**Acadvl Very long-chain specific acyl-CoA dehydrogenase, mitochondrial, Drosophila melanogaster**

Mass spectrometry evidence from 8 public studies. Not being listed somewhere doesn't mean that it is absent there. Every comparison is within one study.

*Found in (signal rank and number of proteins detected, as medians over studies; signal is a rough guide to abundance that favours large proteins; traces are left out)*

midgut; rank 260 of 2400 (1 study)
embryo; rank 230 of 1600 (1 study)
larva; rank 440 of 5100 (2 studies, 350 to 540)
prepupa; rank 520 of 6900 (1 study)
S2 cells; rank 280 of 1400 (1 study)
S2 cells (Drosophila melanogaster with Cricket paralysis virus); rank 290 of 1400 (1 study)
testis; rank 1100 of 5700 (1 study)

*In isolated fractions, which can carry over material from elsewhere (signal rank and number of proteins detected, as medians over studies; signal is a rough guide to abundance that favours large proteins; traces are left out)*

S2 cells, lipid droplets; rank 28 of 4100 (1 study)

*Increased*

POLγ exonuclease-deficient mtDNA mutator vs tamas wild-type control [whole third instar Drosophila melanogaster larvae]: 1.6x (n=4)

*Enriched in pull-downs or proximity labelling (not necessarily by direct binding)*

formaldehyde crosslinked vs non-crosslinked [oligo-dT polyA+ RNA pull-downs from Drosophila S2 cells]: 11x (n=3)